TNPO1, Transportin-1, Homo sapiens (entries 1 to 267 of 1071)

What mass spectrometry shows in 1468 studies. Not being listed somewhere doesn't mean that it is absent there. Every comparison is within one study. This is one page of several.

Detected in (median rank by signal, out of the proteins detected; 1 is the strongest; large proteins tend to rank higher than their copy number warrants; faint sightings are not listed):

  HFFF-TERT fibroblasts (Homo sapiens with human cytomegalovirus)  no. 150 of 5800 (1 study)
  OCI-Ly1 cells  no. 200 of 7900 (1 study)
  neural stem cell spheroids  no. 120 of 2600 (1 study)
  bone marrow mesenchymal progenitor cells  no. 140 of 3500 (1 study)
  LM2 cells  no. 200 of 7400 (1 study)
  circulating osteoprogenitor cells  no. 150 of 2900 (1 study)
  PSN1 cells  no. 260 of 8900 (1 study)
  D283 Med cells  no. 280 of 9600 (1 study)
  adipose-derived stem cells  no. 160 of 3100 (1 study)
  MO3.13 cells  no. 130 of 2000 (3 studies, 75 to 270)
  MDA-MB-231-LM2 cells  no. 220 of 5600 (1 study)
  NCI-H929 cells  no. 280 of 8500 (1 study)
  ES-2 cells  no. 230 of 4800 (1 study)
  A549-hACE2 cells (Homo sapiens with Severe acute respiratory syndrome coronavirus 2)  no. 270 of 6700 (1 study)
  SW1990 cells  no. 280 of 7000 (1 study)
  MM6 cells  no. 270 of 5900 (1 study)
  A549-hACE2 cells  no. 290 of 6700 (1 study)
  NIH:OVCAR-3 cells  no. 250 of 4900 (1 study)
  Mono-Mac-6 cells  no. 280 of 6000 (1 study)
  JJN-3 cells  no. 340 of 8400 (1 study)
  IGROV1 cells  no. 270 of 5200 (1 study)
  A549 cells (Homo sapiens with Simian adenovirus Y25 with Severe acute respiratory syndrome coronavirus 2)  no. 300 of 6400 (1 study)
  iPSC-derived neuronal cells  no. 340 of 7600 (1 study)
  MEL202 R625G-DEG cells  no. 340 of 7900 (1 study)
  Patu-T cells  no. 200 of 2800 (1 study)
  placenta barrier model  no. 330 of 7000 (1 study)
  HFFF-TERT fibroblasts (Homo sapiens with Vaccinia virus)  no. 330 of 6900 (2 studies, 200 to 470)
  HFFF-TERT fibroblasts  no. 330 of 6900 (2 studies, 200 to 470)
  cultured cancer cells  no. 380 of 8300 (1 study)
  triple-negative breast cancer cells  no. 200 of 2300 (1 study)
  THP-1 macrophages (Homo sapiens with Vaccinia virus)  no. 360 of 7200 (1 study)
  cultured breast cell line  no. 350 of 6900 (1 study)
  Flp-In T-REx 293 cells  no. 380 of 8300 (1 study)
  92-1 cells  no. 230 of 2900 (1 study)
  A549 cells (Homo sapiens with Influenza B virus)  no. 320 of 5300 (1 study)
  GAMG cells  no. 380 of 7000 (2 studies, 360 to 400)
  A549 cells (Homo sapiens with Human adenovirus C serotype 5)  no. 340 of 5600 (1 study)
  THP-1 cells (Homo sapiens with Semliki Forest virus)  no. 320 of 4900 (1 study)
  liver sinusoidal endothelial cells  no. 380 of 6800 (1 study)
  low-grade serous ovarian cancer cells  no. 270 of 3400 (1 study)
  VM-Cub-1 cells  no. 230 of 2400 (1 study)
  LM3 cells  no. 340 of 5300 (1 study)
  UM-UC-3 cells  no. 300 of 4100 (2 studies, 240 to 370)
  kidney endothelial cells  no. 440 of 8500 (1 study)
  brain endothelial cells  no. 440 of 8500 (1 study)
  UPMD2 cells  no. 270 of 3200 (1 study)
  TIG-3 cells  no. 390 of 6700 (1 study)
  fibroblasts (Homo sapiens with Murine respirovirus)  no. 420 of 7300 (1 study)
  LNCaP AI cells  no. 400 of 6700 (1 study)
  Ewing sarcoma xenograft tumors (Homo sapiens with Mus musculus)  no. 380 of 5600 (1 study)
  lung endothelial cells  no. 470 of 8500 (1 study)
  lymphoblastoid cells  no. 310 of 3600 (2 studies, 270 to 340)
  bladder cancer cell lines  no. 360 of 4900 (1 study)
  H9 embryonic stem cells  no. 350 of 4600 (1 study)
  A673 cells  no. 400 of 5900 (2 studies, 340 to 460)
  fibroblasts (Homo sapiens with human cytomegalovirus)  no. 420 of 6600 (1 study)
  Panc 10.05 cells  no. 390 of 5500 (1 study)
  naive pluripotent stem cells  no. 340 of 4300 (1 study)
  Tig120 fibroblasts  no. 310 of 3500 (1 study)
  HUVEC-CS cells  no. 410 of 5900 (1 study)
  iPS cells  no. 310 of 3400 (5 studies, 190 to 880)
  cardiac endothelial cells  no. 490 of 8400 (1 study)
  Ewing sarcoma cells  no. 460 of 7300 (1 study)
  lentoid bodies  no. 510 of 8700 (1 study)
  pancreatic stellate cells  no. 360 of 4200 (1 study)
  SaOS-2 cells  no. 460 of 7000 (1 study)
  SCaBER cells  no. 410 of 5400 (1 study)
  SK-N-BE(2) cells (Homo sapiens with Human alphaherpesvirus 3)  no. 410 of 5600 (1 study)
  hCMEC/D3 cells  no. 410 of 5500 (2 studies, 400 to 420)
  tumor pericytes  no. 420 of 5600 (1 study)
  RS4;11 cells  no. 430 of 5800 (1 study)
  mammary xenograft tumor (Homo sapiens with Mus musculus)  no. 510 of 8100 (1 study)
  CHLA-266 cells  no. 300 of 2700 (1 study)
  brain microvascular endothelial cells  no. 400 of 4900 (5 studies, 300 to 550)
  HaCaT cells (Homo sapiens with Human alphaherpesvirus 1)  no. 440 of 5800 (1 study)
  liver endothelial cells  no. 530 of 8400 (1 study)
  iPSC-derived cardiac cells  no. 480 of 6800 (1 study)
  lymphoma cell lines  no. 560 of 9100 (1 study)
  U2OS cells  no. 400 of 4800 (20 studies, middle half 260 to 700)
  SNU-C5 cells (Homo sapiens with Escherichia coli)  no. 560 of 9100 (1 study)
  OECM-1 cells  no. 480 of 6700 (1 study)
  cervical squamous cell carcinoma cells  no. 470 of 6300 (1 study)
  LN-229 cells  no. 320 of 2900 (1 study)
  cholangiocytes  no. 510 of 7500 (1 study)
  pluripotent stem cells  no. 450 of 5600 (1 study)
  SK-HEP-1 cells  no. 360 of 3600 (1 study)
  LUHMES cells  no. 410 of 4700 (2 studies, 330 to 500)
  HFFF-TERT fibroblasts (Homo sapiens with Human betaherpesvirus 5)  no. 500 of 7000 (2 studies, 500 to 510)
  RD cells  no. 530 of 7700 (2 studies, 480 to 590)
  embryoid bodies  no. 520 of 7200 (1 study)
  blood  no. 350 of 3400 (1 study)
  SW1710 cells  no. 310 of 2500 (1 study)
  A549-ACE2 cells  no. 460 of 5700 (3 studies, 410 to 1400)
  H4 cells  no. 440 of 5100 (1 study)
  blood outgrowth endothelial cells  no. 560 of 8300 (1 study)
  induced pluripotent stem cells  no. 510 of 7000 (20 studies, middle half 440 to 640)
  HMy2.C1R cells  no. 540 of 7700 (1 study)
  meibomian gland carcinoma cells  no. 380 of 3800 (1 study)
  JeKo-1 cells  no. 460 of 5500 (1 study)
  DU145 cells  no. 490 of 6200 (2 studies, 480 to 500)
  CaOV3 cells  no. 450 of 5000 (1 study)
  SNU-C5 cells  no. 570 of 8000 (1 study)
  HUVEC  no. 490 of 6000 (7 studies, 400 to 960)
  glioblastoma stem cells  no. 350 of 2900 (2 studies, 280 to 410)
  A549-ACE2 cells (Homo sapiens with Severe acute respiratory syndrome-related coronavirus)  no. 480 of 5700 (1 study)
  RC-K8 cells  no. 560 of 7800 (1 study)
  PC-3 cells  no. 490 of 5800 (10 studies, middle half 430 to 580)
  MRC-5 cells (Homo sapiens with Simian adenovirus Y25 with Severe acute respiratory syndrome coronavirus 2)  no. 490 of 5900 (1 study)
  UT-7 cells  no. 490 of 5900 (1 study)
  A549-ACE2 cells (Homo sapiens with Severe acute respiratory syndrome coronavirus 2)  no. 490 of 5700 (3 studies, 420 to 1300)
  Huh1 cells  no. 490 of 5900 (2 studies, 220 to 760)
  Flp-In 293 cells  no. 570 of 7700 (1 study)
  endothelial colony forming cells  no. 590 of 8300 (1 study)
  143B cells  no. 440 of 4500 (1 study)
  NCI-H2030 cells  no. 490 of 5600 (2 studies, 300 to 680)
  A-498 cells  no. 480 of 5300 (2 studies, 430 to 540)
  BJ-5ta cells  no. 530 of 6400 (1 study)
  dermal microvascular endothelial cells  no. 550 of 6700 (2 studies, 490 to 600)
  memory T cells  no. 500 of 5500 (1 study)
  MNT-1 cells  no. 510 of 5800 (2 studies, 310 to 710)
  LX-2 cells  no. 580 of 7300 (2 studies, 500 to 660)
  neural stem cells  no. 620 of 8400 (2 studies, 390 to 860)
  prostate cancer cells  no. 570 of 7100 (3 studies, 560 to 1100)
  EGI-1 cells  no. 520 of 5800 (1 study)
  hTERT RPE-1 cells  no. 580 of 7100 (3 studies, 380 to 680)
  OE33 cells  no. 460 of 4600 (2 studies, 350 to 580)
  A375 cells  no. 520 of 5600 (16 studies, middle half 410 to 620)
  iPSC-derived neurons  no. 570 of 6800 (6 studies, 210 to 1200)
  OCI-AML5 cells  no. 530 of 5900 (1 study)
  BT-549 cells  no. 530 of 5900 (4 studies, 340 to 900)
  SIG-M5 cells  no. 530 of 5800 (1 study)
  glioma stem cells  no. 590 of 7000 (3 studies, 370 to 1200)
  Kasumi-1 cells  no. 470 of 4500 (3 studies, 430 to 1700)
  imBMEP-A cells  no. 410 of 3500 (1 study)
  DLD-1 cells  no. 430 of 3800 (9 studies, middle half 420 to 590)
  SK-BR-3 cells  no. 520 of 5600 (3 studies, 460 to 2000)
  H1688 cells  no. 330 of 2200 (1 study)
  aortic endothelial cells  no. 550 of 6100 (2 studies, 460 to 640)
  iPSC-derived neural cells  no. 650 of 8300 (1 study)
  SUM159PT cells  no. 530 of 5600 (6 studies, 250 to 840)
  WM239A cells  no. 600 of 7200 (1 study)
  lung microvascular endothelial cells  no. 480 of 4600 (1 study)
  T24 cells  no. 470 of 4400 (4 studies, 270 to 590)
  fibroblasts  no. 540 of 5700 (6 studies, 390 to 1100)
  myospheres  no. 360 of 2500 (1 study)
  MOLM-13 cells  no. 500 of 4800 (4 studies, 370 to 650)
  iPSC-derived myoblasts  no. 540 of 5700 (1 study)
  451Lu cells  no. 450 of 4000 (1 study)
  Ramos cells  no. 490 of 4500 (5 studies, 420 to 1300)
  OV81.2 cells  no. 620 of 7200 (1 study)
  HAP1 cells  no. 610 of 7000 (11 studies, middle half 540 to 720)
  ML-2 cells  no. 550 of 5800 (1 study)
  1321N1 cells  no. 760 of 11000 (1 study)
  A549 cells  no. 570 of 6200 (31 studies, middle half 430 to 760)
  NALM-6 cells  no. 660 of 8100 (1 study)
  metastatic pancreatic ductal adenocarcinoma tumor  no. 610 of 7000 (1 study)
  T2 cells  no. 510 of 4700 (1 study)
  SK-N-BE(2) cells  no. 600 of 6600 (2 studies, 370 to 830)
  organotypic epidermis  no. 610 of 6700 (1 study)
  stem cell-derived cerebral organoids  no. 550 of 5600 (1 study)
  endothelial cells  no. 380 of 2700 (2 studies, 220 to 550)
  WPMY-1 cells  no. 410 of 3100 (1 study)
  HFFF2 cells  no. 610 of 6700 (1 study)
  MIA PaCa-2 cells  no. 540 of 5100 (13 studies, middle half 410 to 730)
  PLB-985 cells  no. 580 of 5900 (1 study)
  UPMM3 cells  no. 430 of 3200 (1 study)
  LS1034 cells  no. 670 of 7900 (1 study)
  hESC-derived organoids  no. 640 of 7200 (1 study)
  H4 neuroglioma cells  no. 450 of 3500 (1 study)
  OVSAHO cells  no. 540 of 5000 (1 study)
  valve interstitial cells  no. 670 of 7600 (1 study)
  QBI-293 cells  no. 640 of 7000 (1 study)
  cerebral organoids  no. 570 of 5400 (9 studies, middle half 550 to 840)
  SEM cells  no. 700 of 8100 (1 study)
  HEK293T cells  no. 550 of 5100 (48 studies, middle half 460 to 690)
  HEK293 cells  no. 570 of 5500 (50 studies, middle half 440 to 700)
  HEK293 Flp-In cells  no. 710 of 8400 (1 study)
  BLM cells  no. 680 of 7700 (1 study)
  LS180 cells  no. 810 of 11000 (1 study)
  internal thoracic artery endothelial cells  no. 430 of 3000 (1 study)
  JHOC-5 cells  no. 650 of 6900 (2 studies, 360 to 940)
  dermal lymphatic endothelial cells  no. 530 of 4600 (1 study)
  frontal lobe  no. 430 of 3000 (1 study)
  HCCLM3 cells  no. 600 of 5800 (1 study)
  trophectoderm-like cells  no. 730 of 8600 (1 study)
  embryonic stem cells  no. 660 of 7100 (6 studies, 280 to 980)
  HMC3 cells  no. 710 of 8100 (2 studies, 420 to 990)
  glioblastoma cells  no. 560 of 5000 (6 studies, 330 to 2000)
  MelJuSo cells  no. 560 of 5000 (2 studies, 360 to 760)
  ERα-CALUX cells  no. 540 of 4700 (1 study)
  iPSC-derived astrocytes (Homo sapiens with JC polyomavirus)  no. 690 of 7600 (1 study)
  MOLT-4 cells  no. 590 of 5600 (2 studies, 440 to 740)
  cancer-associated fibroblasts  no. 650 of 6700 (2 studies, 600 to 700)
  HSMM-C3 cells  no. 510 of 4100 (1 study)
  SKM-1 cells  no. 620 of 6000 (1 study)
  retinal pigment epithelium  no. 670 of 7100 (1 study)
  medulloblastoma  no. 700 of 7700 (2 studies, 680 to 720)
  T-REx-293 cells  no. 670 of 7100 (2 studies, 440 to 900)
  1BR3-hTERT cells  no. 690 of 7400 (1 study)
  HCC38 cells  no. 250 of 960 (1 study)
  RKO cells  no. 580 of 5200 (9 studies, middle half 460 to 780)
  hTERT-BJ-5ta fibroblasts  no. 390 of 2300 (1 study)
  BT40 cells  no. 550 of 4600 (1 study)
  KMS-34 cells  no. 550 of 4700 (1 study)
  MDA-MB-468 cells  no. 600 of 5600 (5 studies, 420 to 1100)
  SiHa cells  no. 310 of 1400 (1 study)
  RH36 cells  no. 530 of 4300 (1 study)
  medulloblastoma tumor  no. 740 of 8300 (1 study)
  SH-SY5Y cells  no. 680 of 7100 (16 studies, middle half 520 to 930)
  ECRF24 cells  no. 470 of 3300 (1 study)
  iPSC-derived dopaminergic neurons  no. 760 of 8800 (1 study)
  PL45 cells  no. 400 of 2500 (1 study)
  SD-1 cells  no. 620 of 5700 (1 study)
  acute myeloid leukemia cells  no. 540 of 4300 (1 study)
  SK-MEL-239 cells  no. 560 of 4700 (1 study)
  UPMM2 cells  no. 450 of 3000 (1 study)
  NT2-D1 cells  no. 570 of 4800 (1 study)
  MRC-5 cells  no. 490 of 3500 (3 studies, 300 to 800)
  SKOV3-IP1 cells  no. 660 of 6300 (1 study)
  PL-21 cells  no. 630 of 5700 (1 study)
  kidney tubular epithelial cells  no. 800 of 9200 (1 study)
  H226 cells  no. 470 of 3100 (1 study)
  SCC13 cells  no. 550 of 4400 (1 study)
  KG-1 cells  no. 650 of 6000 (1 study)
  HCT116 cells  no. 600 of 5100 (34 studies, middle half 520 to 680)
  A2780 cells  no. 720 of 7300 (3 studies, 230 to 740)
  naive T cells  no. 620 of 5400 (1 study)
  A1847 cells  no. 560 of 4400 (1 study)
  TEX cells  no. 690 of 6800 (1 study)
  CHME3 cells  no. 520 of 3800 (1 study)
  iPSC-derived midbrain progenitor cells  no. 690 of 6700 (1 study)
  HFFF2 cells (Homo sapiens with Human betaherpesvirus 5)  no. 700 of 6800 (1 study)
  LPS141 cells  no. 690 of 6600 (1 study)
  KG-1a cells  no. 660 of 6000 (1 study)
  H1299 cells  no. 730 of 7300 (3 studies, 680 to 1100)
  SK-MEL-2 cells  no. 690 of 6600 (1 study)
  H460 cells  no. 590 of 4800 (2 studies, 530 to 650)
  osteoblasts  no. 720 of 7100 (1 study)
  N/TERT keratinocytes  no. 590 of 4700 (1 study)
  Jurkat cells  no. 640 of 5600 (19 studies, middle half 590 to 840)
  EOL-1 cells  no. 660 of 5900 (1 study)
  mature monocyte-derived dendritic cells (Homo sapiens with human herpesvirus 2)  no. 530 of 3800 (1 study)
  K562 cells  no. 660 of 5900 (24 studies, middle half 440 to 790)
  Panc-1 cells  no. 640 of 5600 (8 studies, middle half 510 to 850)
  MKL-1 cells (Homo sapiens with Merkel cell polyomavirus)  no. 540 of 3900 (1 study)
  dental pulp stem cells  no. 570 of 4400 (1 study)
  SW1463 cells  no. 800 of 8600 (1 study)
  NCM460 cells  no. 320 of 1300 (1 study)
  HT-1080 cells  no. 620 of 5000 (5 studies, 330 to 990)
  KCNR cells  no. 810 of 8700 (1 study)
  hepatic stellate cells  no. 700 of 6400 (1 study)
  A549 cells (Homo sapiens with Influenza A virus)  no. 730 of 7100 (4 studies, 280 to 1200)
  SW620 cells  no. 620 of 5000 (6 studies, 510 to 1100)
  testis  no. 550 of 3900 (2 studies, 430 to 660)
  A375R cells  no. 660 of 5600 (1 study)
  MV4-11 cells  no. 720 of 6700 (5 studies, 600 to 920)
  Mast97 cells  no. 820 of 8700 (1 study)
  H1792 cells  no. 480 of 2900 (1 study)
  hepatic progenitor cells  no. 520 of 3400 (1 study)
  MCF7-TR cells  no. 500 of 3100 (1 study)
  ME-1 cells  no. 680 of 5800 (1 study)
  SCC61 cells  no. 520 of 3300 (1 study)
  hematopoietic stem cells  no. 530 of 3500 (1 study)
  induced neurons  no. 690 of 5900 (5 studies, 640 to 960)
  SQ20B cells  no. 510 of 3200 (1 study)
  osteosarcoma cells  no. 760 of 7100 (1 study)
  cortical organoids  no. 630 of 4800 (5 studies, 350 to 1000)